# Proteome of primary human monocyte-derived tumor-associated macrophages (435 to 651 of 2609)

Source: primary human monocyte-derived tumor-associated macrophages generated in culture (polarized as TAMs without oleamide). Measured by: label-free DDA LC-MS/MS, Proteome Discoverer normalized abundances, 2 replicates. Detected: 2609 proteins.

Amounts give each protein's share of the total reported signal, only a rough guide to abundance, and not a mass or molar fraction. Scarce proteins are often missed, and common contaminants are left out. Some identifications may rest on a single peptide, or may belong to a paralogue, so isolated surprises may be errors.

| Gene name | Protein name | Share (%) | Found in |
| --- | --- | --- | --- |
| GAA | Lysosomal alpha-glucosidase | 0.033 | 2/2 |
| ATP5F1C | ATP synthase F(1) complex subunit gamma, mitochondrial | 0.033 | 2/2 |
| ALDH1A2 | Retinal dehydrogenase 2 | 0.032 | 2/2 |
| CYB5R3 | NADH-cytochrome b5 reductase 3 | 0.032 | 2/2 |
| DPP3 | Dipeptidyl peptidase 3 | 0.032 | 2/2 |
| PPP1CB | Serine/threonine-protein phosphatase PP1-beta catalytic subunit | 0.032 | 2/2 |
| SNX5 | Sorting nexin-5 | 0.032 | 2/2 |
| STX12 | Syntaxin-12 | 0.032 | 2/2 |
| S100A6 | Protein S100-A6 | 0.032 | 2/2 |
| LANCL2 | LanC-like protein 2 | 0.032 | 2/2 |
| RPL26 | Large ribosomal subunit protein uL24 | 0.032 | 2/2 |
| CALM3 | Calmodulin-3 | 0.032 | 2/2 |
| PFKL | ATP-dependent 6-phosphofructokinase, liver type | 0.031 | 2/2 |
| PNP | Purine nucleoside phosphorylase | 0.031 | 2/2 |
| PGM2 | Phosphopentomutase | 0.031 | 2/2 |
| PSMA7 | Proteasome subunit alpha type-7 | 0.031 | 2/2 |
| PPP1R7 | Protein phosphatase 1 regulatory subunit 7 | 0.031 | 2/2 |
| RNF213 | E3 ubiquitin-protein ligase RNF213 | 0.031 | 2/2 |
| AIFM1 | Apoptosis-inducing factor 1, mitochondrial | 0.031 | 2/2 |
| RPL23 | Large ribosomal subunit protein uL14 | 0.031 | 2/2 |
| ATIC | Bifunctional purine biosynthesis protein ATIC | 0.031 | 2/2 |
| NARS1 | Asparagine--tRNA ligase, cytoplasmic | 0.031 | 2/2 |
| YWHAQ | 14-3-3 protein theta | 0.031 | 2/2 |
| RPL38 | Large ribosomal subunit protein eL38 | 0.031 | 2/2 |
| GBP1 | Guanylate-binding protein 1 | 0.031 | 2/2 |
| RPL30 | Large ribosomal subunit protein eL30 | 0.031 | 2/2 |
| ACTN4 | Alpha-actinin-4 | 0.03 | 2/2 |
| PSMC6 | 26S proteasome regulatory subunit 10B | 0.03 | 2/2 |
| KARS1 | Lysine--tRNA ligase | 0.03 | 2/2 |
| PSMA1 | Proteasome subunit alpha type-1 | 0.03 | 2/2 |
| PLEKHO2 | Pleckstrin homology domain-containing family O member 2 | 0.03 | 2/2 |
| TRAV18 | T cell receptor alpha variable 18 | 0.03 | 2/2 |
| ARAP1 | Arf-GAP with Rho-GAP domain, ANK repeat and PH domain-containing protein 1 | 0.029 | 2/2 |
| HCK | Tyrosine-protein kinase HCK | 0.029 | 2/2 |
| ACO1 | Cytoplasmic aconitate hydratase | 0.029 | 2/2 |
| EZR | Ezrin | 0.029 | 2/2 |
| SEPTIN7 | Septin-7 | 0.029 | 2/2 |
| DARS1 | Aspartate--tRNA ligase, cytoplasmic | 0.029 | 2/2 |
| HNRNPA3 | Heterogeneous nuclear ribonucleoprotein A3 | 0.029 | 2/2 |
| HNRNPF | Heterogeneous nuclear ribonucleoprotein F | 0.029 | 2/2 |
| PAK2 | Serine/threonine-protein kinase PAK 2 | 0.029 | 2/2 |
| PA2G4 | Proliferation-associated protein 2G4 | 0.029 | 2/2 |
| STXBP2 | Syntaxin-binding protein 2 | 0.029 | 2/2 |
| TBXAS1 | Thromboxane-A synthase | 0.029 | 2/2 |
| DHX9 | ATP-dependent RNA helicase A | 0.029 | 2/2 |
| SSR4 | Translocon-associated protein subunit delta | 0.028 | 2/2 |
| CAT | Catalase | 0.028 | 2/2 |
| GRB2 | Growth factor receptor-bound protein 2 | 0.028 | 2/2 |
| RPS10 | Small ribosomal subunit protein eS10 | 0.028 | 2/2 |
| CLEC17A | C-type lectin domain family 17, member A | 0.028 | 1/2 |
| CAPZA2 | F-actin-capping protein subunit alpha-2 | 0.028 | 2/2 |
| GART | Trifunctional purine biosynthetic protein adenosine-3 | 0.028 | 2/2 |
| ECH1 | Delta(3,5)-Delta(2,4)-dienoyl-CoA isomerase, mitochondrial | 0.028 | 2/2 |
| TMED10 | Transmembrane emp24 domain-containing protein 10 | 0.028 | 2/2 |
| SCARB2 | Lysosome membrane protein 2 | 0.028 | 2/2 |
| LACTB | Serine beta-lactamase-like protein LACTB, mitochondrial | 0.027 | 2/2 |
| EPB41L2 | Band 4.1-like protein 2 | 0.027 | 2/2 |
| ARCN1 | Coatomer subunit delta | 0.027 | 2/2 |
| GET3 | ATPase GET3 | 0.027 | 2/2 |
| CYBB | NADPH oxidase 2 | 0.027 | 2/2 |
| PEBP1 | Phosphatidylethanolamine-binding protein 1 | 0.027 | 2/2 |
| RPS25 | Small ribosomal subunit protein eS25 | 0.027 | 2/2 |
| RPL17 | Large ribosomal subunit protein uL22 | 0.027 | 2/2 |
| GLUL | Glutamine synthetase | 0.027 | 2/2 |
| HNRNPM | Heterogeneous nuclear ribonucleoprotein M | 0.027 | 2/2 |
| SNX3 | Sorting nexin-3 | 0.027 | 2/2 |
| IL17RC | Interleukin-17 receptor C | 0.027 | 1/2 |
| NIBAN1 | Protein Niban 1 | 0.027 | 2/2 |
| TOM1 | Target of Myb1 membrane trafficking protein | 0.027 | 2/2 |
| NAP1L1 | Nucleosome assembly protein 1-like 1 | 0.026 | 2/2 |
| GLRX3 | Glutaredoxin-3 | 0.026 | 2/2 |
| RARS1 | Arginine--tRNA ligase, cytoplasmic | 0.026 | 2/2 |
| LSP1 | Lymphocyte-specific protein 1 | 0.026 | 2/2 |
| PSMA2 | Proteasome subunit alpha type-2 | 0.026 | 2/2 |
| RPL8 | Large ribosomal subunit protein uL2 | 0.026 | 2/2 |
| COL16A1 | Collagen alpha-1(XVI) chain | 0.026 | 2/2 |
| RPL11 | Large ribosomal subunit protein uL5 | 0.026 | 2/2 |
| PPP1CA | Serine/threonine-protein phosphatase PP1-alpha catalytic subunit | 0.026 | 2/2 |
| DDX39B | Spliceosome RNA helicase DDX39B | 0.026 | 2/2 |
| IP6K2 | Inositol hexakisphosphate kinase 2 | 0.026 | 1/2 |
| MAP4K4 | Mitogen-activated protein kinase kinase kinase kinase 4 | 0.026 | 1/2 |
| PRKAR1A | cAMP-dependent protein kinase type I-alpha regulatory subunit | 0.026 | 2/2 |
| ACTR1A | Alpha-centractin | 0.026 | 2/2 |
| SNX6 | Sorting nexin-6 | 0.025 | 2/2 |
| PSMD11 | 26S proteasome non-ATPase regulatory subunit 11 | 0.025 | 2/2 |
| RPS24 | Small ribosomal subunit protein eS24 | 0.025 | 2/2 |
| ATP6V0D1 | V-type proton ATPase subunit d 1 | 0.025 | 2/2 |
| UNC50 | Protein unc-50 homolog | 0.025 | 1/2 |
| APRT | Adenine phosphoribosyltransferase | 0.025 | 2/2 |
| EIF3A | Eukaryotic translation initiation factor 3 subunit A | 0.025 | 2/2 |
| PRDX5 | Peroxiredoxin-5, mitochondrial | 0.025 | 2/2 |
| PEPD | Xaa-Pro dipeptidase | 0.025 | 2/2 |
| FTL | Ferritin light chain | 0.025 | 2/2 |
| ATL3 | Atlastin-3 | 0.025 | 2/2 |
| MAT2A | S-adenosylmethionine synthase isoform type-2 | 0.025 | 1/2 |
| PSMD1 | 26S proteasome non-ATPase regulatory subunit 1 | 0.025 | 2/2 |
| RHOG | Rho-related GTP-binding protein RhoG | 0.025 | 2/2 |
| RAB2A | Ras-related protein Rab-2A | 0.025 | 2/2 |
| RPS15 | Small ribosomal subunit protein uS19 | 0.024 | 2/2 |
| VDAC2 | Non-selective voltage-gated ion channel VDAC2 | 0.024 | 2/2 |
| CREG1 | Protein CREG1 | 0.024 | 2/2 |
| TAPBP | Tapasin | 0.024 | 2/2 |
| STT3A | Dolichyl-diphosphooligosaccharide--protein glycosyltransferase subunit STT3A | 0.024 | 2/2 |
| TAGLN2 | Transgelin-2 | 0.024 | 2/2 |
| FABP1 | Fatty acid-binding protein, liver | 0.024 | 2/2 |
| HMOX2 | Heme oxygenase 2 | 0.024 | 2/2 |
| HNRNPC | Heterogeneous nuclear ribonucleoproteins C1/C2 | 0.024 | 2/2 |
| SENP5 | Sentrin-specific protease 5 | 0.024 | 1/2 |
| PITPNA | Phosphatidylinositol transfer protein alpha isoform | 0.024 | 2/2 |
| DBNL | Drebrin-like protein | 0.024 | 2/2 |
| HNRNPAB | Heterogeneous nuclear ribonucleoprotein A/B | 0.024 | 2/2 |
| MAP1S | Microtubule-associated protein 1S | 0.024 | 2/2 |
| NAPA | Alpha-soluble NSF attachment protein | 0.024 | 2/2 |
| DDI2 | Protein DDI1 homolog 2 | 0.023 | 2/2 |
| PSMB4 | Proteasome subunit beta type-4 | 0.023 | 2/2 |
| H1-5 | Histone H1.5 | 0.023 | 2/2 |
| RAB1B | Ras-related protein Rab-1B | 0.023 | 2/2 |
| TMED9 | Transmembrane emp24 domain-containing protein 9 | 0.023 | 2/2 |
| POR | NADPH--cytochrome P450 reductase | 0.023 | 2/2 |
| ANO10 | Anoctamin-10 | 0.023 | 1/2 |
| ILK | Scaffold protein ILK | 0.023 | 2/2 |
| NCKAP1L | Nck-associated protein 1-like | 0.023 | 2/2 |
| ACAT1 | Acetyl-CoA acetyltransferase, mitochondrial | 0.023 | 2/2 |
| PPA1 | Inorganic pyrophosphatase | 0.023 | 2/2 |
| PSMC1 | 26S proteasome regulatory subunit 4 | 0.023 | 2/2 |
| RPL18 | Large ribosomal subunit protein eL18 | 0.023 | 2/2 |
| MPP1 | 55 kDa erythrocyte membrane protein | 0.023 | 2/2 |
| RAB18 | Ras-related protein Rab-18 | 0.023 | 2/2 |
| G3BP1 | Ras GTPase-activating protein-binding protein 1 | 0.023 | 2/2 |
| HCLS1 | Hematopoietic lineage cell-specific protein | 0.023 | 2/2 |
| STK10 | Serine/threonine-protein kinase 10 | 0.022 | 2/2 |
| USP5 | Ubiquitin carboxyl-terminal hydrolase 5 | 0.022 | 2/2 |
| RPL10 | Large ribosomal subunit protein uL16 | 0.022 | 2/2 |
| CALU | Calumenin | 0.022 | 2/2 |
| ACOT7 | Cytosolic acyl coenzyme A thioester hydrolase | 0.022 | 2/2 |
| OTUB1 | Ubiquitin thioesterase OTUB1 | 0.022 | 2/2 |
| GLS | Glutaminase kidney isoform, mitochondrial | 0.022 | 2/2 |
| GNPDA1 | Glucosamine-6-phosphate deaminase 1 | 0.022 | 2/2 |
| LPXN | Leupaxin | 0.022 | 2/2 |
| PSMC2 | 26S proteasome regulatory subunit 7 | 0.022 | 2/2 |
| CACYBP | Calcyclin-binding protein | 0.022 | 2/2 |
| NNT | NAD(P) transhydrogenase, mitochondrial | 0.022 | 2/2 |
| PSMA5 | Proteasome subunit alpha type-5 | 0.022 | 2/2 |
| SQSTM1 | Sequestosome-1 | 0.022 | 2/2 |
| SULT1A1 | Sulfotransferase 1A1 | 0.022 | 2/2 |
| UQCRC1 | Cytochrome b-c1 complex subunit 1, mitochondrial | 0.022 | 2/2 |
| ACSL4 | Long-chain-fatty-acid--CoA ligase 4 | 0.021 | 2/2 |
| PGLS | 6-phosphogluconolactonase | 0.021 | 2/2 |
| GPD2 | Glycerol-3-phosphate dehydrogenase, mitochondrial | 0.021 | 2/2 |
| USO1 | General vesicular transport factor p115 | 0.021 | 2/2 |
| EIF4G1 | Eukaryotic translation initiation factor 4 gamma 1 | 0.021 | 2/2 |
| ESD | S-formylglutathione hydrolase | 0.021 | 2/2 |
| H1-3 | Histone H1.3 | 0.021 | 2/2 |
| SERPINB9 | Serpin B9 | 0.021 | 2/2 |
| SERPINH1 | Serpin H1 | 0.021 | 2/2 |
| FOXK1 | Forkhead box protein K1 | 0.021 | 1/2 |
| PSMA6 | Proteasome subunit alpha type-6 | 0.021 | 2/2 |
| HEBP1 | Heme-binding protein 1 | 0.021 | 2/2 |
| SEC22B | Vesicle-trafficking protein SEC22b | 0.021 | 2/2 |
| VASP | Vasodilator-stimulated phosphoprotein | 0.021 | 2/2 |
| TRIM25 | E3 ubiquitin/ISG15 ligase TRIM25 | 0.021 | 2/2 |
| GGH | Gamma-glutamyl hydrolase | 0.021 | 1/2 |
| ABHD12 | Lysophosphatidylserine lipase ABHD12 | 0.021 | 2/2 |
| RALB | Ras-related protein Ral-B | 0.021 | 2/2 |
| SAR1B | Small COPII coat GTPase SAR1B | 0.021 | 2/2 |
| CD209 | CD209 antigen | 0.021 | 2/2 |
| HSD17B12 | Very-long-chain 3-oxoacyl-CoA reductase | 0.021 | 2/2 |
| OGDH | 2-oxoglutarate dehydrogenase complex component E1 | 0.02 | 2/2 |
| ARHGAP18 | Rho GTPase-activating protein 18 | 0.02 | 2/2 |
| RRBP1 | Ribosome-binding protein 1 | 0.02 | 2/2 |
| TUBB3 | Tubulin beta-3 chain | 0.02 | 2/2 |
| LAMP2 | Lysosome-associated membrane glycoprotein 2 | 0.02 | 2/2 |
| PDHB | Pyruvate dehydrogenase E1 component subunit beta, mitochondrial | 0.02 | 2/2 |
| XPO1 | Exportin-1 | 0.02 | 2/2 |
| NPC1 | NPC intracellular cholesterol transporter 1 | 0.02 | 2/2 |
| PARP4 | Protein mono-ADP-ribosyltransferase PARP4 | 0.02 | 2/2 |
| ATP6V1D | V-type proton ATPase subunit D | 0.02 | 2/2 |
| EIF3I | Eukaryotic translation initiation factor 3 subunit I | 0.02 | 2/2 |
| DIRAS3 | GTP-binding protein Di-Ras3 | 0.02 | 2/2 |
| TKFC | Triokinase/FMN cyclase | 0.02 | 2/2 |
| PRKDC | DNA-dependent protein kinase catalytic subunit | 0.02 | 2/2 |
| EEF1B2 | Elongation factor 1-beta | 0.02 | 2/2 |
| ARF4 | ADP-ribosylation factor 4 | 0.02 | 2/2 |
| HEXA | Beta-hexosaminidase subunit alpha | 0.02 | 2/2 |
| ALDH16A1 | Aldehyde dehydrogenase family 16 member A1 | 0.019 | 2/2 |
| APEH | Acylamino-acid-releasing enzyme | 0.019 | 2/2 |
| ILF2 | Interleukin enhancer-binding factor 2 | 0.019 | 2/2 |
| PSMD12 | 26S proteasome non-ATPase regulatory subunit 12 | 0.019 | 2/2 |
| RPL18A | Large ribosomal subunit protein eL20 | 0.019 | 2/2 |
| HNRNPD | Heterogeneous nuclear ribonucleoprotein D0 | 0.019 | 2/2 |
| LMNB1 | Lamin-B1 | 0.019 | 2/2 |
| PPT1 | Palmitoyl-protein thioesterase 1 | 0.019 | 2/2 |
| TARS1 | Threonine--tRNA ligase 1, cytoplasmic | 0.019 | 2/2 |
| CAPN2 | Calpain-2 catalytic subunit | 0.019 | 2/2 |
| TCIRG1 | V-type proton ATPase 116 kDa subunit a 3 | 0.019 | 2/2 |
| STIP1 | Stress-induced-phosphoprotein 1 | 0.019 | 2/2 |
| HACD3 | Very-long-chain (3R)-3-hydroxyacyl-CoA dehydratase 3 | 0.019 | 2/2 |
| SARS1 | Serine--tRNA ligase, cytoplasmic | 0.019 | 2/2 |
| NLN | Neurolysin, mitochondrial | 0.019 | 2/2 |
| PRKCSH | Glucosidase 2 subunit beta | 0.019 | 2/2 |
| VPS26A | Vacuolar protein sorting-associated protein 26A | 0.019 | 2/2 |
| AP2A1 | AP-2 complex subunit alpha-1 | 0.019 | 2/2 |
| COPZ1 | Coatomer subunit zeta-1 | 0.019 | 2/2 |
| EIF3B | Eukaryotic translation initiation factor 3 subunit B | 0.019 | 2/2 |
| RPS19 | Small ribosomal subunit protein eS19 | 0.018 | 2/2 |
| EPB41L3 | Band 4.1-like protein 3 | 0.018 | 2/2 |
| ABI1 | Abl interactor 1 | 0.018 | 2/2 |
| DNPH1 | 5-hydroxymethyl-dUMP N-hydrolase | 0.018 | 2/2 |
| DUSP6 | Dual specificity protein phosphatase 6 | 0.018 | 2/2 |
| KRAS | GTPase KRas | 0.018 | 2/2 |
| ADH5 | Alcohol dehydrogenase class-3 | 0.018 | 2/2 |
| QARS1 | Glutamine--tRNA ligase | 0.018 | 2/2 |
| HLA-C | HLA class I histocompatibility antigen, C alpha chain | 0.018 | 2/2 |
| SSB | Lupus La protein | 0.018 | 2/2 |
| LMAN1 | Protein ERGIC-53 | 0.018 | 2/2 |
| COX4I1 | Cytochrome c oxidase subunit 4 isoform 1, mitochondrial | 0.018 | 2/2 |
| HNRNPL | Heterogeneous nuclear ribonucleoprotein L | 0.018 | 2/2 |